== TG 18:2_20:4_20:5 ==

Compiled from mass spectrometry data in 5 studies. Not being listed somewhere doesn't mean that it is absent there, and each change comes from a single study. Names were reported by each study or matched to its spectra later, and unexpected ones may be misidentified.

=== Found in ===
blood serum (Mus musculus)  2 studies
blood plasma (Homo sapiens)  1 study
basal ganglia (Mus musculus)  1 study
cerebellum (Mus musculus)  1 study
cerebral cortex (Mus musculus)  1 study
hippocampus (Mus musculus)  1 study
hypothalamus (Mus musculus)  1 study
midbrain (Mus musculus)  1 study
olfactory bulb (Mus musculus)  1 study
pons (Mus musculus)  1 study
thalamus (Mus musculus)  1 study
blood serum (Mus musculus with Toxoplasma gondii)  1 study
blood plasma (Rattus norvegicus)  1 study

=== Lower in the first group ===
blood plasma of rats fed a low-fat control diet; after meal vs before meal, control low-fat diet: 2.3-fold (n=10)
blood plasma of rats fed a high-fat diet; after meal vs before meal, high-fat diet: 3.5-fold (n=10)